**defA (Peptide deformylase 1) in Bacillus subtilis**

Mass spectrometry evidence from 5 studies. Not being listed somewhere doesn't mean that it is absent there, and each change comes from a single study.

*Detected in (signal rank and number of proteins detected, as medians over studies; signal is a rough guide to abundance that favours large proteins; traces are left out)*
- cultured cells — #560 of 1700 (4 studies, 470 to 840)
- pellicle biofilm — #1500 of 2500 (1 study)

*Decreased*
- 20 h vs 8 h of biofilm growth — pellicle biofilm of Bacillus subtilis NCIB 3610 — 1.5× (n=3)